CLEC10A (C-type lectin domain family 10 member A), Homo sapiens [Q8IUN9]

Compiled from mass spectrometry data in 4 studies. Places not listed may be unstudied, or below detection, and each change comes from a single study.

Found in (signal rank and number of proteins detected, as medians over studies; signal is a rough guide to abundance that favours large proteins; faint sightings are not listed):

  monocyte-derived dendritic cells [rank 790 of 2100 (1 study)]
  pleura [rank 3400 of 5500 (1 study)]

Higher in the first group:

  primary human monocyte-derived macrophages differentiated in vitro from blood CD14+ monocytes | M2a (M-CSF, then IL-4 and IL-13) vs M1 (GM-CSF, then LPS and IFN-γ) | quantified only in M2a (n=4)

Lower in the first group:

  in vitro polarized macrophages derived from blood monocytes of healthy donors | M1 polarization (LPS + IFN-gamma) vs M2 polarization (IL-4 + IL-13) | quantified only in M2 macrophages (n=3)